Title: SFXN5, Sidoreflexin, Gallus gallus [E1BRX4]

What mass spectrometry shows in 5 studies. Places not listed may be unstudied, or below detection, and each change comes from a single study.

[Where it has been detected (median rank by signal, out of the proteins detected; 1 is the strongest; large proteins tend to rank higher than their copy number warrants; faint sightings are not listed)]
liver [rank 2400 of 5300 (1 study)]
brain [rank 2700 of 6300 (1 study)]
midbrain [rank 3200 of 5800 (1 study)]
chondrogenic micromass culture [rank 3500 of 5900 (1 study)]

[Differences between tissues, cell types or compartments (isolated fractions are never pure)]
Gallus gallus embryo cells; migrasomes (trypsin) vs cell body: 1.7× higher (n=2)